== PTPRU, Receptor-type tyrosine-protein phosphatase U, Homo sapiens ==

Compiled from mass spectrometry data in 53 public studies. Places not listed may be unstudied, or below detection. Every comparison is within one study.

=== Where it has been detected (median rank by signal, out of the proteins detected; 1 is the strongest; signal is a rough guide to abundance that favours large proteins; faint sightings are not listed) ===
SUM159PT cells [rank 3000 of 5600 (1 study)]
MEG-01 cells [rank 3600 of 7400 (1 study)]
cerebral organoids [rank 3600 of 6100 (1 study)]
LPS141 cells [rank 4000 of 6600 (1 study)]
MCF10A cells [rank 3700 of 5600 (1 study)]
prefrontal cortex [rank 4700 of 8500 (1 study)]
thoracic aorta [rank 4200 of 6800 (1 study)]
T-REx-293 cells [rank 5100 of 8900 (1 study)]
prostate cancer cells [rank 5700 of 9600 (1 study)]
HEK293T cells [rank 5700 of 8900 (2 studies, 4700 to 6700)]
COR-L24 cells [rank 5700 of 8500 (1 study)]
MDA-MB-231 cells [rank 6200 of 9400 (1 study)]
Huh7 cells [rank 6700 of 11000 (1 study)]
trophectoderm-like cells [rank 6000 of 8600 (1 study)]
HCT116 cells [rank 7500 of 11000 (1 study)]

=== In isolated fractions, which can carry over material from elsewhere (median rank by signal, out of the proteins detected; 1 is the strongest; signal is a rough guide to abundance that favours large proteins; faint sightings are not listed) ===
HEK293T cells, lysosomes [rank 190 of 2600 (1 study)]
T128 cells, cell surface [rank 380 of 2800 (1 study)]
HEK293 cells, culture medium [rank 270 of 1300 (1 study)]
HEK293T cells, extracellular vesicles [rank 640 of 2500 (1 study)]
colorectal cancer organoids, culture medium [rank 840 of 3700 (1 study)]
BxPC-3 cells, culture medium [rank 740 of 2600 (1 study)]
hippocampus, RIPA buffer extract [rank 1100 of 4200 (1 study)]
angular gyrus, sarkosyl-insoluble fraction [rank 2100 of 7500 (1 study)]

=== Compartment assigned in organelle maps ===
plasma membrane [HEK293 cells]

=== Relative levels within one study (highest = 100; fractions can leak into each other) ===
esophagus cancer cell lines 100, soft tissue cancer cell lines 88, stomach cancer cell lines 72, central nervous system cancer cell lines 57, down to thyroid cancer cells 36
HCC1569 cells 100, HCC70 cells 78, HCC1937 cells 63, SK-BR-3 cells 60, down to HCC1187 cells 41
P12-ICHIKAWA cells 100, A3 cells 88, DND-41 cells 37, PEER cells 25, down to NALL-1 cells 6
NCI-H1437 cells culture medium 100, NCI-H23 cells culture medium 4
fractions of HEK293T cells: REEP5-positive ER membrane vesicles 100, microsomes 29, whole 12

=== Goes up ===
cultured human cells (FamC set); Torin plus CK2 inhibitor vs Torin alone: 1.3x (n=4)
lysosomes purified from human HEK293T cells; LYSET knockout vs wild type: 5x (n=3)
human HT-1080 fibrosarcoma cells; RSL3 vs vehicle (DMSO): 1.6x (n=3)
H9 human embryonic stem cells differentiating into induced neurons by NGN2 induction; day 1 vs day 0 of neuronal differentiation: 2.3x (n=2)
H9 human embryonic stem cells differentiating into induced neurons by NGN2 induction; day 2 vs day 0 of neuronal differentiation: 2.2x (n=2)
H9 human embryonic stem cells differentiating into induced neurons by NGN2 induction; day 6 vs day 0 of neuronal differentiation: 1.3x (n=2)
H9 human embryonic stem cells differentiating into induced neurons by NGN2 induction; day 12 vs day 0 of neuronal differentiation: 1.6x (n=2)
human KOLF2.1J iPSCs differentiated into neurons in culture; day 28 of neuronal differentiation vs undifferentiated iPSCs: 2.1x (n=5)

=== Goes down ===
human A549 cells; influenza A virus infection (18 h) vs mock: quantified only in mock (n=3)
adrenal gland tissue from children; adrenocortical tumour vs normal adrenal tissue: 1.5x (n=32)
concentrated conditioned medium of human bone marrow-derived multipotent stromal cells cultured in serum-free medium; CHIR99021 vs untreated: 1.8x (n=4)
concentrated conditioned medium of human bone marrow-derived multipotent stromal cells cultured in serum-free medium; CHIR99021 plus IFN-gamma vs untreated: 1.7x (n=4)
surgically resected breast tissue from patients with triple-negative breast cancer; triple-negative breast tumor vs matched adjacent non-tumor tissue: 1.6x (n=9)
human Caco-2 cells; TNFa-mix vs untreated: quantified only in untreated (n=6)
cultured human cells; covalent PIN1 inhibitor CL41 vs DMSO: 1.5x (n=2)
human HCT116 cells with auxin-inducible degron-tagged UPF1; auxin-induced UPF1 depletion (18 h) vs DMSO: 3x (n=5)
human HEK293T cells; miR-34a vs negative control siRNA: 1.4x (n=5)
human HEK293T cells; abasic-modified miR-34a vs negative control siRNA: 1.4x (n=5)
human iPSC-derived (KOLF2.1J) neurons differentiated for 21 days; HSV-1 (MOI 1, 5 days) vs mock infection: 1.7x (n=3)
early-stage non-small cell lung cancer tumours; large cell carcinoma vs adenocarcinoma: 1.4x (n=22)
early-stage non-small cell lung cancer tumours; large cell neuroendocrine carcinoma vs adenocarcinoma: 1.5x (n=10)
human NCI-H1944 lung adenocarcinoma cells; IFN-γ (24 h) vs no IFN-γ, both with PTP4A1 siRNA: 1.3x (n=3)
human induced pluripotent stem cell-derived retinal pigment epithelium monolayers; 12 h after enzymatic dissociation vs undissociated monolayer: 1.6x (n=3)
human induced pluripotent stem cell-derived retinal pigment epithelium monolayers; 48 h after enzymatic dissociation vs undissociated monolayer: 1.5x (n=3)
tissue-engineered human veins; reconditioning with whole blood vs decellularized: 1.3x (n=15)
human VL-17A cells (HepG2 derivative overexpressing alcohol dehydrogenase and CYP2E1); 100 mM ethanol for 48 h vs untreated: 1.7x (n=5)

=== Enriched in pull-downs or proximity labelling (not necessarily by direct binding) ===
cell surface of human 293T cells; biotinylated glycoproteins vs non-biotinylated background, parental cells: 200x (n=4)
cell surface of human 293T cells; biotinylated glycoproteins vs non-biotinylated background, TECPR2 mutant cells: 170x (n=4)
streptavidin pull-downs of APEX2-biotinylated proteins from human HEK293T cells; late endosome/lysosome APEX2 (LAMTOR1) vs cytosolic APEX2 (NES): 5.1x (n=3)

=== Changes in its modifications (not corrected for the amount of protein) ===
S848 phosphorylation (Q92729): human HaCaT cells; 10% serum (10 min) vs untreated: 16x lower (n=4)
S853 phosphorylation (Q92729): human NCI-H358 lung cancer cells; MRTX1257 (72 h) vs DMSO: 1.6x higher (n=4)
S853 phosphorylation (Q92729): human HaCaT cells; 10% serum (10 min) vs untreated: 1.6x lower (n=4)
S863 phosphorylation (Q92729): human 5637 bladder cancer cells; hypoxia and glucose deprivation vs normoxia and glucose-replete: quantified only in 5637 normoxia (n=3)
S863 phosphorylation (Q92729): human HCT116 cells; Salmonella infection (30 min) vs uninfected: 1.8x lower (n=3)
S863 phosphorylation (Q92729): human HCT116 cells; Salmonella infection (2 h) vs uninfected: 1.7x lower (n=3)
T867 phosphorylation (Q92729): human HCT116 cells; Salmonella infection (30 min) vs uninfected: 2.1x lower (n=3)
Y324 and/or Y342 phosphorylation (Q92729): human RPE1 epithelial cells; DYRK1B-SFB overexpression (doxycycline, 36 h) vs DYRK1B control line: 1.8x lower (n=2)